# A0A287EG58 Methionine S-methyltransferase in Hordeum vulgare

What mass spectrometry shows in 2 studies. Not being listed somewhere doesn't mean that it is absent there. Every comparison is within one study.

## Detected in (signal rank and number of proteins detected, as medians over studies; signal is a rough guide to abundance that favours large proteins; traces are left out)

• root tip; #270 of 3900 (1 study)
• root; #560 of 1900 (1 study)

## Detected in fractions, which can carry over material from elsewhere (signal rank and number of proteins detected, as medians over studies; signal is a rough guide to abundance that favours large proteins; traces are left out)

• root tip, chromosomes; #360 of 3400 (1 study)
• root tip, chromosome-depleted fraction; #470 of 4200 (1 study)